Title: Protein content of the prefrontal cortex in adult male control mice [1-252 of 5051]

The prefrontal cortex was dissected from adult male mice whose mothers received only vehicle during pregnancy. These animals serve as controls in a study of prenatal valproic acid exposure, a widely used mouse model of autism spectrum disorder. The tissue was lysed whole in urea buffer, digested with trypsin and measured with isobaric tandem mass tags.

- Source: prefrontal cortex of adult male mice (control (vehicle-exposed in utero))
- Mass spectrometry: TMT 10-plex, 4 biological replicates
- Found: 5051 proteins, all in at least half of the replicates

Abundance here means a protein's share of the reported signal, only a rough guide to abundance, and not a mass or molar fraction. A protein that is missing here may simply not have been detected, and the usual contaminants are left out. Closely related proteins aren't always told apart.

symbol	protein_id	description	amount (ppm)
Sptan1	P16546	Spectrin alpha chain, non-erythrocytic 1	7500
Atp1a3	Q6PIC6	Sodium/potassium-transporting ATPase subunit alpha-3	6600
Actg1/Actb	P63260	Actin, cytoplasmic 2	5800
Dync1h1	Q9JHU4	Cytoplasmic dynein 1 heavy chain 1	5200
Sptbn1	Q62261	Spectrin beta chain, non-erythrocytic 1	5200
Tubb4a	Q9D6F9	Tubulin beta-4A chain	4600
Tuba1a/Tuba1c/Tuba3a	P68369	Tubulin alpha-1A chain	4300
Hspa8	P63017	Heat shock cognate 71 kDa protein	4200
Atp5f1a	Q03265	ATP synthase F(1) complex subunit alpha, mitochondrial	4100
Map1a	Q9QYR6	Microtubule-associated protein 1A	3800
Plec	Q9QXS1	Plectin	3800
Map2	P20357	Microtubule-associated protein 2	3700
Cltc	Q68FD5	Clathrin heavy chain 1	3500
Basp1	Q91XV3	Brain acid soluble protein 1	3500
Ank2	Q8C8R3	Ankyrin-2	3200
Aldoa	P05064	Fructose-bisphosphate aldolase A	3200
Dnm1	P39053	Dynamin-1	3100
Nsf	P46460	Vesicle-fusing ATPase	3000
Hk1	P17710	Hexokinase-1	3000
Hsp90aa1	P07901	Heat shock protein HSP 90-alpha	2800
Ywhae	P62259	14-3-3 protein epsilon	2700
Sptbn2	Q68FG2	Spectrin beta chain	2600
Cnp	P16330	2',3'-cyclic-nucleotide 3'-phosphodiesterase	2600
Myh10	Q61879	Myosin-10	2500
Stxbp1	O08599	Syntaxin-binding protein 1	2500
Ncam1	P13595	Neural cell adhesion molecule 1	2500
Dpysl2	O08553	Dihydropyrimidinase-related protein 2	2500
Syn1	O88935	Synapsin-1	2400
Atp2b2	Q9R0K7	Plasma membrane calcium-transporting ATPase 2	2300
Calm3/Calm2/Calm1	P0DP28	Calmodulin-3	2300
Pkm	P52480	Pyruvate kinase PKM	2300
Eno1	P17182	Alpha-enolase	2300
Mdh2	P08249	Malate dehydrogenase, mitochondrial	2200
Atp1b1	P14094	Sodium/potassium-transporting ATPase subunit beta-1	2200
Nefm	P08553	Neurofilament medium polypeptide	2100
Idh3a	Q9D6R2	Isocitrate dehydrogenase [NAD] subunit alpha, mitochondrial	2100
Pgk1	P09411	Phosphoglycerate kinase 1	2100
Gap43	P06837	Neuromodulin	2100
Aco2	Q99KI0	Aconitate hydratase, mitochondrial	2100
Bsn	O88737	Protein bassoon	2100
Gapdh	P16858	Glyceraldehyde-3-phosphate dehydrogenase	2100
Map1b	P14873	Microtubule-associated protein 1B	2100
Sh3gl2	Q62420	Endophilin-A1	2000
Gprin1	Q3UNH4	G protein-regulated inducer of neurite outgrowth 1	2000
Cs	Q9CZU6	Citrate synthase, mitochondrial	2000
Mbp	P04370	Myelin basic protein	2000
Map6	Q7TSJ2	Microtubule-associated protein 6	2000
Got2	P05202	Aspartate aminotransferase, mitochondrial	1900
Macf1	Q9QXZ0	Microtubule-actin cross-linking factor 1, isoforms 1/2/3/4	1900
Ap2b1	Q9DBG3	AP-2 complex subunit beta	1900
Vdac1	Q60932	Non-selective voltage-gated ion channel VDAC1	1900
Pacsin1	Q61644	Protein kinase C and casein kinase substrate in neurons protein 1	1900
Ldhb	P16125	L-lactate dehydrogenase B chain	1900
Camk2a	P11798	Calcium/calmodulin-dependent protein kinase type II subunit alpha	1900
Hspd1	P63038	60 kDa heat shock protein, mitochondrial	1800
Myo5a	Q99104	Unconventional myosin-Va	1800
Alb	P07724	Albumin	1800
Synj1	Q8CHC4	Synaptojanin-1	1800
Slc25a4	P48962	ADP/ATP translocase 1	1800
Atp1a2	Q6PIE5	Sodium/potassium-transporting ATPase subunit alpha-2	1800
Hsp90b1	P08113	Endoplasmin	1800
Hspa4	Q61316	Heat shock 70 kDa protein 4	1700
Immt	Q8CAQ8	MICOS complex subunit Mic60	1700
Septin7	O55131	Septin-7	1700
Srcin1	Q9QWI6	SRC kinase signaling inhibitor 1	1700
Ap2a1	P17426	AP-2 complex subunit alpha-1	1700
Ywhaz	P63101	14-3-3 protein zeta/delta	1700
Glud1	P26443	Glutamate dehydrogenase 1, mitochondrial	1700
Ywhag	P61982	14-3-3 protein gamma	1600
Slc1a2	P43006	Excitatory amino acid transporter 2	1600
Plp1	P60202	Myelin proteolipid protein	1600
Gnao1	P18872	Guanine nucleotide-binding protein G(o) subunit alpha	1600
Atp5f1c	Q91VR2	ATP synthase F(1) complex subunit gamma, mitochondrial	1600
Atp1a1	Q8VDN2	Sodium/potassium-transporting ATPase subunit alpha-1	1600
Glul	P15105	Glutamine synthetase	1600
Atp5f1b	P56480	ATP synthase F(1) complex catalytic subunit beta, mitochondrial	1600
Hba	P01942	Hemoglobin subunit alpha	1600
Pclo	Q9QYX7	Protein piccolo	1600
Eef1a2	P62631	Elongation factor 1-alpha 2	1600
Hsp90ab1	P11499	Heat shock protein HSP 90-beta	1500
Atp2a2	O55143	Sarcoplasmic/endoplasmic reticulum calcium ATPase 2	1500
Mdh1	P14152	Malate dehydrogenase, cytoplasmic	1500
Septin5	Q9Z2Q6	Septin-5	1500
Cfl1	P18760	Cofilin-1	1500
Tpi1	P17751	Triosephosphate isomerase	1500
Snap91	Q61548	Clathrin coat assembly protein AP180	1400
Stmn1	P54227	Stathmin	1400
Myh9	Q8VDD5	Myosin-9	1400
Gpi	P06745	Glucose-6-phosphate isomerase	1400
Tln2	Q71LX4	Talin-2	1400
Nefl	P08551	Neurofilament light polypeptide	1400
Slc25a3	Q8VEM8	Solute carrier family 25 member 3	1400
Fasn	P19096	Fatty acid synthase	1400
Epb41l3	Q9WV92	Band 4.1-like protein 3	1400
Dmxl2	Q8BPN8	DmX-like protein 2	1400
Vcp	Q01853	Transitional endoplasmic reticulum ATPase	1400
Cand1	Q6ZQ38	Cullin-associated NEDD8-dissociated protein 1	1300
Ppid	Q9CR16	Peptidyl-prolyl cis-trans isomerase D	1300
Epb41l1	Q9Z2H5	Band 4.1-like protein 1	1300
Hspa9	P38647	Stress-70 protein, mitochondrial	1300
Snca	O55042	Alpha-synuclein	1300
Syngap1	F6SEU4	Ras/Rap GTPase-activating protein SynGAP	1300
Ldha	P06151	L-lactate dehydrogenase A chain	1300
Mapt	P10637	Microtubule-associated protein tau	1300
Gfap	P03995	Glial fibrillary acidic protein	1300
Stip1	Q60864	Stress-induced-phosphoprotein 1	1300
Cadps	Q80TJ1	Calcium-dependent secretion activator 1	1300
Ckb	Q04447	Creatine kinase B-type	1200
Oxct1	Q9D0K2	Succinyl-CoA:3-ketoacid coenzyme A transferase 1, mitochondrial	1200
Slc12a5	Q91V14	Solute carrier family 12 member 5	1200
Prkcg	P63318	Protein kinase C gamma type	1200
Atp6v1a	P50516	V-type proton ATPase catalytic subunit A	1200
Uqcrc2	Q9DB77	Cytochrome b-c1 complex subunit 2, mitochondrial	1200
Plcb1	Q9Z1B3	1-phosphatidylinositol 4,5-bisphosphate phosphodiesterase beta-1	1200
Eno2	P17183	Gamma-enolase	1200
Snap25	P60879	Synaptosomal-associated protein 25	1200
Acat1	Q8QZT1	Acetyl-CoA acetyltransferase, mitochondrial	1200
Tpm3-rs7	D3Z2H9	Tropomyosin 3, related sequence 7	1200
Calr	P14211	Calreticulin	1200
Opa1	P58281	Dynamin-like GTPase OPA1, mitochondrial	1200
Got1	P05201	Aspartate aminotransferase, cytoplasmic	1200
Lrp1	Q91ZX7	Prolow-density lipoprotein receptor-related protein 1	1200
Rock2	P70336	Rho-associated protein kinase 2	1100
Canx	P35564	Calnexin	1100
Uba1	Q02053	Ubiquitin-like modifier-activating enzyme 1	1100
Dpysl5	Q9EQF6	Dihydropyrimidinase-related protein 5	1100
Nckap1	P28660	Nck-associated protein 1	1100
Gpd2	Q64521	Glycerol-3-phosphate dehydrogenase, mitochondrial	1100
Baiap2	Q8BKX1	BAR/IMD domain-containing adapter protein 2	1100
Clta	O08585	Clathrin light chain A	1100
Tomm70	Q9CZW5	Mitochondrial import receptor subunit TOM70	1100
Ppia	P17742	Peptidyl-prolyl cis-trans isomerase A	1100
Cyfip2	Q5SQX6	Cytoplasmic FMR1-interacting protein 2	1100
Uchl1	Q9R0P9	Ubiquitin carboxyl-terminal hydrolase isozyme L1	1100
Hspe1	Q64433	10 kDa heat shock protein, mitochondrial	1100
Hbb-b1	P02088	Hemoglobin subunit beta-1	1100
Atp6v1c1	Q9Z1G3	V-type proton ATPase subunit C 1	1100
Dnm1l	Q8K1M6	Dynamin-1-like protein	1100
Eef2	P58252	Elongation factor 2	1100
Atp2b1	G5E829	Plasma membrane calcium-transporting ATPase 1	1100
Pdia3	P27773	Protein disulfide-isomerase A3	1100
Dctn1	O08788	Dynactin subunit 1	1000
Pygb	Q8CI94	Glycogen phosphorylase, brain form	1000
Slc25a12	Q8BH59	Electrogenic aspartate/glutamate antiporter SLC25A12, mitochondrial	1000
Tmod2	Q9JKK7	Tropomodulin-2	1000
Sucla2	Q9Z2I9	Succinate--CoA ligase [ADP-forming] subunit beta, mitochondrial	1000
Sdha	Q8K2B3	Succinate dehydrogenase [ubiquinone] flavoprotein subunit, mitochondrial	1000
Ina	P46660	Alpha-internexin	1000
Fscn1	Q61553	Fascin	990
Ywhah	P68510	14-3-3 protein eta	990
Dclk1	Q9JLM8	Serine/threonine-protein kinase DCLK1	990
Cap1	P40124	Adenylyl cyclase-associated protein 1	990
Pdha1	P35486	Pyruvate dehydrogenase E1 component subunit alpha, somatic form, mitochondrial	990
Ncl	P09405	Nucleolin	980
Ndufs1	Q91VD9	NADH-ubiquinone oxidoreductase 75 kDa subunit, mitochondrial	980
Hnrnpu	Q8VEK3	Heterogeneous nuclear ribonucleoprotein U	980
Gdi2	Q61598	Rab GDP dissociation inhibitor beta	980
Amph	Q7TQF7	Amphiphysin	970
Dld	O08749	Dihydrolipoyl dehydrogenase, mitochondrial	970
Cltb	Q6IRU5	Clathrin light chain B	970
Add2	Q9QYB8	Beta-adducin	970
Syt1	P46096	Synaptotagmin-1	970
Tkt	P40142	Transketolase	970
Hspa5	P20029	Endoplasmic reticulum chaperone BiP	960
Wdr1	O88342	WD repeat-containing protein 1	960
Camk2b	P28652	Calcium/calmodulin-dependent protein kinase type II subunit beta	960
Gda	Q9R111	Guanine deaminase	950
Hnrnpa2b1	O88569	Heterogeneous nuclear ribonucleoproteins A2/B1	950
Psd3	Q2PFD7	PH and SEC7 domain-containing protein 3	950
Ndufv1	Q91YT0	NADH dehydrogenase [ubiquinone] flavoprotein 1, mitochondrial	950
Rps3a	P97351	Small ribosomal subunit protein eS1	950
Cntn1	P12960	Contactin-1	940
Hspa4l	P48722	Heat shock 70 kDa protein 4L	930
Ap2a2	P17427	AP-2 complex subunit alpha-2	920
Cct8	P42932	T-complex protein 1 subunit theta	920
Erc2	Q6PH08	ERC protein 2	920
Acly	Q91V92	ATP-citrate synthase	920
Atp6v0a1	Q9Z1G4	V-type proton ATPase 116 kDa subunit a 1	920
Gria2	P23819	Glutamate receptor 2	920
Hsph1	Q61699	Heat shock protein 105 kDa	920
Pfkp	Q9WUA3	ATP-dependent 6-phosphofructokinase, platelet type	910
Ncam2	O35136	Neural cell adhesion molecule 2	910
Idh3g	P70404	Isocitrate dehydrogenase [NAD] subunit gamma 1, mitochondrial	910
Anxa6	P14824	Annexin A6	910
Rpl3	P27659	Large ribosomal subunit protein uL3	910
Gnb1	P62874	Guanine nucleotide-binding protein G(I)/G(S)/G(T) subunit beta-1	900
Npepps	Q11011	Puromycin-sensitive aminopeptidase	900
Dst	Q91ZU6	Dystonin	900
Atp6v1b2	P62814	V-type proton ATPase subunit B, brain isoform	900
Vsnl1	P62761	Visinin-like protein 1	890
Stx1b	P61264	Syntaxin-1B	890
Myo18a	Q9JMH9	Unconventional myosin-XVIIIa	880
Dlg4	Q62108	Disks large homolog 4	880
Dbn1	Q9QXS6	Drebrin	880
Aldh1l1	Q8R0Y6	Cytosolic 10-formyltetrahydrofolate dehydrogenase	880
Oxr1	Q4KMM3	Oxidation resistance protein 1	870
Itpr1	P11881	Inositol 1,4,5-trisphosphate-gated calcium channel ITPR1	870
Syn2	Q64332	Synapsin-2	860
Cct4	P80315	T-complex protein 1 subunit delta	860
Rab1a	P62821	Ras-related protein Rab-1A	860
Hnrnpk	P61979	Heterogeneous nuclear ribonucleoprotein K	850
Phb2	O35129	Prohibitin-2	850
Tufm	Q8BFR5	Elongation factor Tu, mitochondrial	840
Bcan	Q61361	Brevican core protein	840
Ap2m1	P84091	AP-2 complex subunit mu	840
Sod1	P08228	Superoxide dismutase [Cu-Zn]	840
Ppp2r1a	Q76MZ3	Serine/threonine-protein phosphatase 2A 65 kDa regulatory subunit A alpha isoform	840
Tubb4b	P68372	Tubulin beta-4B chain	830
Fh	P97807	Fumarate hydratase, mitochondrial	830
Dpysl3	Q62188	Dihydropyrimidinase-related protein 3	830
Ogdh	Q60597	2-oxoglutarate dehydrogenase complex component E1	820
Ckmt1	P30275	Creatine kinase U-type, mitochondrial	810
Rpn1	Q91YQ5	Dolichyl-diphosphooligosaccharide--protein glycosyltransferase subunit 1	810
Bin1	O08539	Myc box-dependent-interacting protein 1	810
Vcl	Q64727	Vinculin	810
Coro1a	O89053	Coronin-1A	810
Cox5b	P19536	Cytochrome c oxidase subunit 5B, mitochondrial	800
Hnrnpr	Q8VHM5	Heterogeneous nuclear ribonucleoprotein R	800
Prkcb	P68404	Protein kinase C beta type	800
Pabpc1	P29341	Polyadenylate-binding protein 1	800
Atp6v1e1	P50518	V-type proton ATPase subunit E 1	790
Septin11	Q8C1B7	Septin-11	790
Lmna	P48678	Prelamin-A/C	790
Rac1/Rac2	P63001	Ras-related C3 botulinum toxin substrate 1	790
Sdhb	Q9CQA3	Succinate dehydrogenase [ubiquinone] iron-sulfur subunit, mitochondrial	780
Ap3b2	Q9JME5	AP-3 complex subunit beta-2	780
Nme2	Q01768	Nucleoside diphosphate kinase B	780
Taldo1	Q93092	Transaldolase	780
Clasp2	Q8BRT1	CLIP-associating protein 2	780
Ppp3ca	P63328	Protein phosphatase 3 catalytic subunit alpha	770
Cct2	P80314	T-complex protein 1 subunit beta	770
Lasp1	Q61792	LIM and SH3 domain protein 1	770
Atp2b4	Q6Q477	Plasma membrane calcium-transporting ATPase 4	760
Tubb2a	Q7TMM9	Tubulin beta-2A chain	760
Gls	D3Z7P3	Glutaminase kidney isoform, mitochondrial	760
Map4	P27546	Microtubule-associated protein 4	760
Cmpk1	Q9DBP5	UMP-CMP kinase	760
Rtn3	Q9ES97	Reticulon-3	760
Ywhaq	P68254	14-3-3 protein theta	760
Hist1h2bp/H2bc12/H2bc3/…	Q8CGP2	Histone H2B type 1-P	750
Eea1	Q8BL66	Early endosome antigen 1	750
Syp	Q62277	Synaptophysin	750
Prdx1	P35700	Peroxiredoxin-1	750
Tagln3	Q9R1Q8	Transgelin-3	750
Aldoc	P05063	Fructose-bisphosphate aldolase C	750
Ctnna2	Q61301	Catenin alpha-2	750
Usp5	P56399	Ubiquitin carboxyl-terminal hydrolase 5	750
Gm20425	E9Q035	Predicted gene 20425	750
Matr3	Q8K310	Matrin-3	740
Ctnnb1	Q02248	Catenin beta-1	740
Ndufa4	Q62425	Cytochrome c oxidase subunit NDUFA4	740
Gstm1	P10649	Glutathione S-transferase Mu 1	740

Neuronal cytoskeleton dominates the top of the list, with non-erythroid spectrins, tubulins, dynein heavy chain and the dendritic and axonal microtubule proteins MAP2, MAP1A and MAP1B. The neuron-specific sodium pump subunit Atp1a3 ranks near the very top, and synaptic vesicle machinery (dynamin-1, NSF, Munc18-1, synapsin-1, bassoon) sits alongside glycolytic and mitochondrial enzymes. The myelin proteins CNP and myelin basic protein show that oligodendrocytes and white matter contribute to the sample.